# Cytosolic proteome of uninfected control A549 human lung cells in an influenza time course

A549 human lung adenocarcinoma cells served as mock-infected controls alongside cells infected with influenza A virus. After harvest, the cells were lysed in hypotonic buffer by Dounce homogenisation. Differential centrifugation then separated nuclei and organelles from the soluble cytosol, which is the fraction profiled here.

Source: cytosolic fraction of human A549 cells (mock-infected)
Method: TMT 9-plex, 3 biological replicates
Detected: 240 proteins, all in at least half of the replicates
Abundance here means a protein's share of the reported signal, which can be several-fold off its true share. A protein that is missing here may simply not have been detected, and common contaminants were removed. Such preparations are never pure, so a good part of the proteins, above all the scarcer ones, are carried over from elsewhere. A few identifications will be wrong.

GAPDH (Glyceraldehyde-3-phosphate dehydrogenase): 120000 ppm, usual location: cytoplasm and cytosol; PKM (Pyruvate kinase PKM): 69000 ppm, usual location: cytoplasm and nucleus; LDHA (L-lactate dehydrogenase A chain): 36000 ppm, usual location: cytoplasm; ALDH1A1 (Aldehyde dehydrogenase 1A1): 35000 ppm, usual location: cytoplasm and cytosol; ENO1 (Alpha-enolase): 34000 ppm, usual location: cytoplasm and cell membrane; HSPA8 (Heat shock cognate 71 kDa protein): 28000 ppm, usual location: cytoplasm and melanosome; AKR1C2 (Aldo-keto reductase family 1 member C2): 27000 ppm, usual location: cytoplasm and cytosol; AKR1C3 (Aldo-keto reductase family 1 member C3): 27000 ppm, usual location: cytoplasm; HSP90AB1 (Heat shock protein HSP 90-beta): 26000 ppm, usual location: cytoplasm and melanosome; PPIA (Peptidyl-prolyl cis-trans isomerase A): 26000 ppm, usual location: cytoplasm and secreted; TPI1 (Triosephosphate isomerase): 26000 ppm, usual location: cytoplasm; ANXA2 (Annexin A2): 26000 ppm, usual location: secreted and extracellular space; AKR1B10 (Aldo-keto reductase family 1 member B10): 23000 ppm, usual location: lysosome and secreted.
TKT (Transketolase): 22000 ppm; EEF1A1 (Elongation factor 1-alpha 1): 22000 ppm, usual location: cytoplasm and nucleus; AKR1B1 (Aldo-keto reductase family 1 member B1): 22000 ppm, usual location: cytoplasm; G6PD (Glucose-6-phosphate 1-dehydrogenase): 17000 ppm, usual location: cytoplasm and cytosol; ANXA1 (Annexin A1): 16000 ppm, usual location: nucleus and cytoplasm; PRDX1 (Peroxiredoxin-1): 16000 ppm, usual location: cytoplasm and melanosome; ALDOA (Fructose-bisphosphate aldolase A): 14000 ppm, usual location: cytoplasm and myofibril; YWHAG (14-3-3 protein gamma): 13000 ppm, usual location: cytoplasm and cytosol; TUBA1B (Tubulin alpha-1B chain): 13000 ppm, usual location: cytoplasm and cytoskeleton; UGDH (UDP-glucose 6-dehydrogenase): 12000 ppm; LDHB (L-lactate dehydrogenase B chain): 11000 ppm, usual location: cytoplasm and mitochondrion; EEF2 (Elongation factor 2): 9900 ppm, usual location: cytoplasm and nucleus; PGK1 (Phosphoglycerate kinase 1): 9800 ppm, usual location: cytoplasm and cytosol.
ANXA5 (Annexin A5): 9600 ppm; ALDH3A1 (Aldehyde dehydrogenase, dimeric NADP-preferring): 9000 ppm, usual location: cytoplasm; S100A6 (Protein S100-A6): 9000 ppm, usual location: nucleus and cytoplasm; CALM3 (Calmodulin-3): 8900 ppm, usual location: cytoplasm and cytoskeleton; PTGR1 (Prostaglandin reductase 1): 7400 ppm, usual location: cytoplasm; HSPA1B (Heat shock 70 kDa protein 1B): 7100 ppm, usual location: cytoplasm and cytoskeleton; TGM2 (Protein-glutamine gamma-glutamyltransferase 2): 6800 ppm, usual location: cytoplasm and cytosol; UCHL1 (Ubiquitin carboxyl-terminal hydrolase isozyme L1): 6700 ppm, usual location: cytoplasm and endoplasmic reticulum; HNRNPL (Heterogeneous nuclear ribonucleoprotein L): 6100 ppm, usual location: nucleus and nucleoplasm; NQO1 (NAD(P)H dehydrogenase [quinone] 1): 6000 ppm, usual location: cytoplasm and cytosol; FLNA (Filamin-A): 5800 ppm, usual location: cytoplasm and cell cortex; GPI (Glucose-6-phosphate isomerase): 5600 ppm, usual location: cytoplasm and secreted; UBA52 (Ubiquitin-ribosomal protein eL40 fusion protein): 5300 ppm, usual location: cytoplasm and nucleus.
PTMA (Prothymosin alpha): 5100 ppm, usual location: nucleus; ACLY (ATP-citrate synthase): 4800 ppm, usual location: cytoplasm and cytosol; NPM1 (Nucleophosmin): 4800 ppm, usual location: nucleus and nucleolus; TALDO1 (Transaldolase): 4800 ppm, usual location: nucleus and cytoplasm; TMSB4X (Thymosin beta-4): 4800 ppm, usual location: cytoplasm and cytoskeleton; TPM3 (Tropomyosin alpha-3 chain): 4400 ppm, usual location: cytoplasm and cytoskeleton; PGD (6-phosphogluconate dehydrogenase, decarboxylating): 4200 ppm, usual location: cytoplasm; EEF1G (Elongation factor 1-gamma): 4100 ppm; TUBB (Tubulin beta chain): 4100 ppm, usual location: cytoplasm and cytoskeleton; PEBP1 (Phosphatidylethanolamine-binding protein 1): 4000 ppm, usual location: cytoplasm; FLNB (Filamin-B): 4000 ppm, usual location: cytoplasm and cell cortex; PFN1 (Profilin-1): 3900 ppm, usual location: cytoplasm and cytoskeleton; RACK1 (Small ribosomal subunit protein RACK1): 3700 ppm, usual location: cell membrane and cytoplasm.
MYL6 (Myosin light polypeptide 6): 3700 ppm; MDH1 (Malate dehydrogenase, cytoplasmic): 3700 ppm, usual location: cytoplasm and cytosol; RPS3A (Small ribosomal subunit protein eS1): 3600 ppm, usual location: cytoplasm and nucleus; ANXA4 (Annexin A4): 3500 ppm, usual location: zymogen granule membrane; CCT4 (T-complex protein 1 subunit delta): 3500 ppm, usual location: cytoplasm and melanosome; HNRNPA2B1 (Heterogeneous nuclear ribonucleoproteins A2/B1): 3500 ppm, usual location: nucleus and nucleoplasm; S100A11 (Protein S100-A11): 2900 ppm, usual location: cytoplasm and nucleus; ACTG2 (Actin, gamma-enteric smooth muscle): 2800 ppm, usual location: cytoplasm and cytoskeleton; PTMS (Parathymosin): 2800 ppm; PARK7 (Parkinson disease protein 7): 2700 ppm, usual location: cell membrane and cytoplasm; SOD1 (Superoxide dismutase [Cu-Zn]): 2600 ppm, usual location: cytoplasm and nucleus; ACTN4 (Alpha-actinin-4): 2500 ppm, usual location: nucleus and cytoplasm; KRT8 (Keratin, type II cytoskeletal 8): 2400 ppm, usual location: cytoplasm and nucleus.
NME1 (Nucleoside diphosphate kinase A): 2300 ppm, usual location: cytoplasm and nucleus; FASN (Fatty acid synthase): 2300 ppm, usual location: cytoplasm and melanosome; VCL (Vinculin): 2300 ppm, usual location: cell membrane and cell junction; PGAM1 (Phosphoglycerate mutase 1): 2100 ppm; CCT8 (T-complex protein 1 subunit theta): 2100 ppm, usual location: cytoplasm and cytoskeleton; CFL1 (Cofilin-1): 2100 ppm, usual location: nucleus and cytoplasm; TXNRD1 (Thioredoxin reductase 1, cytoplasmic): 2000 ppm, usual location: cytoplasm and nucleus; HSPB1 (Heat shock protein beta-1): 1900 ppm, usual location: cytoplasm and nucleus; TXN (Thioredoxin): 1900 ppm, usual location: nucleus and cytoplasm; HSP90AA1 (Heat shock protein HSP 90-alpha): 1900 ppm, usual location: nucleus and cytoplasm; DPYSL2 (Dihydropyrimidinase-related protein 2): 1900 ppm, usual location: cytoplasm and cytosol; XRCC5 (X-ray repair cross-complementing protein 5): 1800 ppm, usual location: nucleus and nucleolus; HNRNPDL (Heterogeneous nuclear ribonucleoprotein D-like): 1600 ppm, usual location: nucleus and cytoplasm.
RBM3 (RNA-binding protein 3): 1600 ppm, usual location: nucleus and cytoplasm; EIF5A (Eukaryotic translation initiation factor 5A-1): 1500 ppm, usual location: cytoplasm and nucleus; PTBP1 (Polypyrimidine tract-binding protein 1): 1500 ppm, usual location: nucleus; HMGN2 (Non-histone chromosomal protein HMG-17): 1500 ppm, usual location: nucleus and cytoplasm; HNRNPK (Heterogeneous nuclear ribonucleoprotein K): 1500 ppm, usual location: cytoplasm and nucleus; LASP1 (LIM and SH3 domain protein 1): 1500 ppm, usual location: cytoplasm and cell cortex; IDH1 (Isocitrate dehydrogenase [NADP] cytoplasmic): 1300 ppm, usual location: cytoplasm and cytosol; PFDN2 (Prefoldin subunit 2): 1300 ppm, usual location: nucleus and cytoplasm; HDGF (Hepatoma-derived growth factor): 1300 ppm, usual location: nucleus and cytoplasm; HNRNPAB (Heterogeneous nuclear ribonucleoprotein A/B): 1200 ppm, usual location: nucleus and cytoplasm; PSMA6 (Proteasome subunit alpha type-6): 1200 ppm, usual location: cytoplasm and nucleus; PSMC3 (26S proteasome regulatory subunit 6A): 1100 ppm, usual location: cytoplasm and nucleus; TMSB10 (Thymosin beta-10): 1100 ppm, usual location: cytoplasm and cytoskeleton.
AHNAK2 (Protein AHNAK2): 1100 ppm, usual location: nucleus; H2BC21 (Histone H2B type 2-E): 1100 ppm, usual location: nucleus and chromosome; YWHAZ (14-3-3 protein zeta/delta): 1100 ppm, usual location: cytoplasm and melanosome; MYH9 (Myosin-9): 1100 ppm, usual location: cytoplasm and cytoskeleton; SFN (14-3-3 protein sigma): 1100 ppm, usual location: cytoplasm and nucleus; TUBB3 (Tubulin beta-3 chain): 1100 ppm, usual location: cytoplasm and cytoskeleton; IGF2BP1 (Insulin-like growth factor 2 mRNA-binding protein 1): 1100 ppm, usual location: nucleus and cytoplasm; SSB (Lupus La protein): 1100 ppm, usual location: nucleus; PPP2R1A (Serine/threonine-protein phosphatase 2A 65 kDa regulatory subunit A alpha isoform): 1100 ppm, usual location: cytoplasm and nucleus; RPS3 (Small ribosomal subunit protein uS3): 1000 ppm, usual location: cytoplasm and nucleus; SRSF1 (Serine/arginine-rich splicing factor 1): 1000 ppm, usual location: cytoplasm and nucleus; EZR (Ezrin): 1000 ppm, usual location: apical cell membrane and cell projection; PCNA (Proliferating cell nuclear antigen): 1000 ppm, usual location: nucleus.
CCT7 (T-complex protein 1 subunit eta): 1000 ppm, usual location: cytoplasm; MSN (Moesin): 980 ppm, usual location: cell membrane and cytoplasm; PCBP2 (Poly(rC)-binding protein 2): 970 ppm, usual location: nucleus and cytoplasm; CCT2 (T-complex protein 1 subunit beta): 960 ppm, usual location: cytoplasm; ATIC (Bifunctional purine biosynthesis protein ATIC): 930 ppm, usual location: cytoplasm and cytosol; CBR1 (Carbonyl reductase [NADPH] 1): 920 ppm, usual location: cytoplasm; PFAS (Phosphoribosylformylglycinamidine synthase): 910 ppm, usual location: cytoplasm; FUBP1 (Far upstream element-binding protein 1): 910 ppm, usual location: nucleus; NAP1L4 (Nucleosome assembly protein 1-like 4): 900 ppm, usual location: nucleus and cytoplasm; YWHAB (14-3-3 protein beta/alpha): 850 ppm, usual location: cytoplasm and melanosome; GSTP1 (Glutathione S-transferase P): 840 ppm, usual location: cytoplasm and mitochondrion; TBCB (Tubulin-folding cofactor B): 840 ppm, usual location: cytoplasm and cytoskeleton; TAGLN2 (Transgelin-2): 820 ppm.
FKBP4 (Peptidyl-prolyl cis-trans isomerase FKBP4): 800 ppm, usual location: cytoplasm and cytosol; HNRNPH1 (Heterogeneous nuclear ribonucleoprotein H): 760 ppm, usual location: nucleus and nucleoplasm; IGF2BP3 (Insulin-like growth factor 2 mRNA-binding protein 3): 760 ppm, usual location: nucleus and cytoplasm; PSMB6 (Proteasome subunit beta type-6): 730 ppm, usual location: cytoplasm and nucleus; ACTN1 (Alpha-actinin-1): 730 ppm, usual location: cytoplasm and cytoskeleton; PABPC1 (Polyadenylate-binding protein 1): 700 ppm, usual location: cytoplasm and stress granule; MT2A (Metallothionein-2): 700 ppm; TPM4 (Tropomyosin alpha-4 chain): 700 ppm, usual location: cytoplasm and cytoskeleton; NPEPPS (Puromycin-sensitive aminopeptidase): 680 ppm, usual location: cytoplasm and cytosol; YWHAE (14-3-3 protein epsilon): 680 ppm, usual location: nucleus and cytoplasm; CAST (Calpastatin): 670 ppm; PRDX6 (Peroxiredoxin-6): 650 ppm, usual location: cytoplasm and lysosome; EIF4B (Eukaryotic translation initiation factor 4B): 620 ppm.
PLIN3 (Perilipin-3): 610 ppm, usual location: lipid droplet and endosome membrane; DHX9 (ATP-dependent RNA helicase A): 600 ppm, usual location: nucleus and nucleoplasm; HNRNPD (Heterogeneous nuclear ribonucleoprotein D0): 600 ppm, usual location: nucleus and cytoplasm; TRIM28 (Transcription intermediary factor 1-beta): 590 ppm, usual location: nucleus; TLN1 (Talin-1): 580 ppm, usual location: cell projection and ruffle membrane; HMGA1 (High mobility group protein HMG-I/HMG-Y): 570 ppm, usual location: nucleus and chromosome; UBA1 (Ubiquitin-like modifier-activating enzyme 1): 560 ppm, usual location: cytoplasm and mitochondrion; UBE2NL (Putative ubiquitin-conjugating enzyme E2 N-like): 550 ppm; KHSRP (Far upstream element-binding protein 2): 550 ppm, usual location: nucleus and cytoplasm; CSDE1 (Cold shock domain-containing protein E1): 540 ppm, usual location: cytoplasm and stress granule; CPLX2 (Complexin-2): 530 ppm, usual location: cytoplasm and cytosol; RPL10A (Large ribosomal subunit protein uL1): 500 ppm, usual location: cytoplasm; EEF1D (Elongation factor 1-delta): 500 ppm, usual location: nucleus.
PSMD12 (26S proteasome non-ATPase regulatory subunit 12): 500 ppm; CCT3 (T-complex protein 1 subunit gamma): 500 ppm, usual location: cytoplasm; VCP (Transitional endoplasmic reticulum ATPase): 460 ppm, usual location: cytoplasm and cytosol; YWHAQ (14-3-3 protein theta): 440 ppm, usual location: cytoplasm; SERBP1 (SERPINE1 mRNA-binding protein 1): 410 ppm, usual location: cytoplasm and nucleus; HSP90B1 (Endoplasmin): 400 ppm, usual location: endoplasmic reticulum and sarcoplasmic reticulum lumen; CNBP (CCHC-type zinc finger nucleic acid binding protein): 400 ppm, usual location: nucleus and cytoplasm; BLVRB (Flavin reductase (NADPH)): 390 ppm, usual location: cytoplasm; PRDX5 (Peroxiredoxin-5, mitochondrial): 390 ppm, usual location: mitochondrion and cytoplasm; ANXA11 (Annexin A11): 380 ppm, usual location: cytoplasm and melanosome; RPS5 (Small ribosomal subunit protein uS7): 370 ppm, usual location: cytoplasm and nucleus; EIF2S3 (Eukaryotic translation initiation factor 2 subunit 3): 360 ppm, usual location: cytoplasm and cytosol; APEX1 (DNA repair nuclease/redox regulator APEX1): 360 ppm, usual location: nucleus and nucleolus.
DYNC1H1 (Cytoplasmic dynein 1 heavy chain 1): 350 ppm, usual location: cytoplasm and cytoskeleton; PAICS (Bifunctional phosphoribosylaminoimidazole carboxylase/phosphoribosylaminoimidazole succinocarboxamide synthetase): 350 ppm; RPS14 (Small ribosomal subunit protein uS11): 340 ppm, usual location: cytoplasm and nucleus; HSPA4 (Heat shock 70 kDa protein 4): 340 ppm, usual location: cytoplasm; ALDOC (Fructose-bisphosphate aldolase C): 340 ppm; PSMA1 (Proteasome subunit alpha type-1): 330 ppm, usual location: cytoplasm and nucleus; OSBP (Oxysterol-binding protein 1): 320 ppm, usual location: cytoplasm and cytosol; H2AX (Histone H2AX): 290 ppm, usual location: nucleus and chromosome; TCEA1 (Transcription elongation factor A protein 1): 290 ppm, usual location: nucleus; GALE (UDP-glucose 4-epimerase): 280 ppm; HPCA (Neuron-specific calcium-binding protein hippocalcin): 280 ppm, usual location: cytoplasm and cytosol; AGFG1 (Arf-GAP domain and FG repeat-containing protein 1): 260 ppm, usual location: nucleus and cytoplasmic vesicle; RBMX (RNA-binding motif protein, X chromosome): 260 ppm, usual location: nucleus.
EIF3CL (Eukaryotic translation initiation factor 3 subunit C-like protein): 250 ppm, usual location: cytoplasm; PCBP1 (Poly(rC)-binding protein 1): 250 ppm, usual location: nucleus and cytoplasm; ZYX (Zyxin): 250 ppm, usual location: cytoplasm and cytoskeleton; PDIA4 (Protein disulfide-isomerase A4): 240 ppm, usual location: endoplasmic reticulum and melanosome; CIRBP (Cold-inducible RNA-binding protein): 240 ppm, usual location: nucleus and nucleoplasm; VBP1 (Prefoldin subunit 3): 230 ppm, usual location: cytoplasm and nucleus; EIF3B (Eukaryotic translation initiation factor 3 subunit B): 220 ppm, usual location: cytoplasm and stress granule; SORD (Sorbitol dehydrogenase): 210 ppm, usual location: mitochondrion and cell projection; HNRNPUL1 (Heterogeneous nuclear ribonucleoprotein U-like protein 1): 210 ppm, usual location: nucleus; COTL1 (Coactosin-like protein): 200 ppm, usual location: cytoplasm and cytoskeleton; PLEC (Plectin): 200 ppm, usual location: cytoplasm and cytoskeleton; BASP1 (Brain acid soluble protein 1): 200 ppm, usual location: cell membrane and cell projection; TARS1 (Threonine--tRNA ligase 1, cytoplasmic): 200 ppm, usual location: cytoplasm.
MCM7 (DNA replication licensing factor MCM7): 190 ppm, usual location: nucleus and chromosome; HNRNPC (Heterogeneous nuclear ribonucleoproteins C1/C2): 190 ppm, usual location: nucleus; XPO7 (Exportin-7): 170 ppm, usual location: cytoplasm and nucleus; CLTC (Clathrin heavy chain 1): 170 ppm, usual location: cytoplasmic vesicle membrane and membrane; RNH1 (Ribonuclease inhibitor): 160 ppm, usual location: cytoplasm and nucleus; PSMD3 (26S proteasome non-ATPase regulatory subunit 3): 160 ppm; DDB1 (DNA damage-binding protein 1): 160 ppm, usual location: cytoplasm and nucleus; XPO5 (Exportin-5): 150 ppm, usual location: nucleus and cytoplasm; PUF60 (Poly(U)-binding-splicing factor PUF60): 150 ppm, usual location: nucleus; PYM1 (Partner of Y14 and mago): 150 ppm, usual location: cytoplasm and nucleus; TPM1 (Tropomyosin alpha-1 chain): 150 ppm, usual location: cytoplasm and cytoskeleton; STMN1 (Stathmin): 130 ppm, usual location: cytoplasm and cytoskeleton; SF3A2 (Splicing factor 3A subunit 2): 120 ppm, usual location: nucleus.
SUPT5H (Transcription elongation factor SPT5): 120 ppm, usual location: nucleus; LSM12 (Protein LSM12): 110 ppm, usual location: cytoplasm; PPM1G (Protein phosphatase 1G): 110 ppm, usual location: cytoplasm and membrane; GPHN (Gephyrin): 110 ppm, usual location: postsynaptic cell membrane and cell membrane; YBX1 (Y-box-binding protein 1): 110 ppm, usual location: cytoplasm and nucleus; NRBP1 (Nuclear receptor-binding protein): 110 ppm, usual location: cytoplasm and cell cortex; USP9X (Ubiquitin carboxyl-terminal hydrolase 9X): 100 ppm, usual location: cytoplasm and cytosol; CUL4B (Cullin-4B): 89 ppm, usual location: cytoplasm and nucleus; GSN (Gelsolin): 84 ppm, usual location: cytoplasm and cytoskeleton; CRKL (Crk-like protein): 82 ppm; HUWE1 (E3 ubiquitin-protein ligase HUWE1): 80 ppm, usual location: cytoplasm and nucleus; NASP (Nuclear autoantigenic sperm protein): 78 ppm, usual location: cytoplasm and nucleus; KIF5B (Kinesin-1 heavy chain): 71 ppm, usual location: cytoplasm and cytoskeleton.
HNRNPA1 (Heterogeneous nuclear ribonucleoprotein A1): 65 ppm, usual location: nucleus and cytoplasm; BAG3 (BAG family molecular chaperone regulator 3): 63 ppm, usual location: nucleus and cytoplasm; RPL31 (Large ribosomal subunit protein eL31): 62 ppm, usual location: cytoplasm; DNPH1 (5-hydroxymethyl-dUMP N-hydrolase): 54 ppm, usual location: cytoplasm and nucleus; DYNC1I2 (Cytoplasmic dynein 1 intermediate chain 2): 51 ppm, usual location: cytoplasm and cytoskeleton; AKAP12 (A-kinase anchor protein 12): 51 ppm, usual location: cytoplasm and cell cortex; SGTA (Small glutamine-rich tetratricopeptide repeat-containing protein alpha): 48 ppm, usual location: cytoplasm and nucleus; TAF15 (TATA-binding protein-associated factor 2N): 46 ppm, usual location: nucleus and cytoplasm; PRPSAP2 (Phosphoribosyl pyrophosphate synthase-associated protein 2): 46 ppm; CCAR2 (Cell cycle and apoptosis regulator protein 2): 43 ppm, usual location: nucleus and cytoplasm; SP1 (Transcription factor Sp1): 42 ppm, usual location: nucleus and cytoplasm; SF3B2 (Splicing factor 3B subunit 2): 41 ppm, usual location: nucleus; TJP1 (Tight junction protein 1): 40 ppm, usual location: cell membrane and cell junction.
MAP4 (Microtubule-associated protein 4): 38 ppm, usual location: cytoplasm and cytoskeleton; TIA1 (Cytotoxic granule associated RNA binding protein TIA1): 36 ppm, usual location: nucleus and cytoplasm; TRMT1 (tRNA (guanine(26)-N(2))-dimethyltransferase): 33 ppm, usual location: mitochondrion and nucleus; ENO2 (Gamma-enolase): 32 ppm, usual location: cytoplasm and cell membrane; VPS4A (Vacuolar protein sorting-associated protein 4A): 30 ppm, usual location: late endosome membrane and midbody; PSME3 (Proteasome activator complex subunit 3): 27 ppm, usual location: nucleus and cytoplasm; EIF3A (Eukaryotic translation initiation factor 3 subunit A): 24 ppm, usual location: cytoplasm; EPB41L2 (Band 4.1-like protein 2): 23 ppm, usual location: cytoplasm and cytoskeleton; TUBA1C (Tubulin alpha-1C chain): 21 ppm, usual location: cytoplasm and cytoskeleton; YWHAH (14-3-3 protein eta): 21 ppm; EPB41L1 (Band 4.1-like protein 1): 20 ppm, usual location: cytoplasm and cytoskeleton; RPS9 (Small ribosomal subunit protein uS4): 19 ppm, usual location: cytoplasm and nucleus; NAA10 (N-alpha-acetyltransferase 10): 19 ppm, usual location: cytoplasm and nucleus.
TIMELESS (Protein timeless homolog): 18 ppm, usual location: nucleus and chromosome; OGFR (Opioid growth factor receptor): 18 ppm, usual location: cytoplasm and nucleus; PABPC4 (Polyadenylate-binding protein 4): 15 ppm, usual location: cytoplasm; PPP6R1 (Serine/threonine-protein phosphatase 6 regulatory subunit 1): 14 ppm, usual location: cytoplasm; HMGA2 (High mobility group protein HMGI-C): 10 ppm, usual location: nucleus; ILF2 (Interleukin enhancer-binding factor 2): 1.8 ppm, seen in 2 of 3, usual location: nucleus and nucleolus.

Glycolysis dominates the top of the list, with GAPDH, PKM, LDHA and ENO1. NRF2-driven aldo-keto reductases and NQO1 are also abundant, a known feature of KEAP1-mutant A549 cells. Chaperones (HSPA8, HSP90AB1) and annexins also rank high.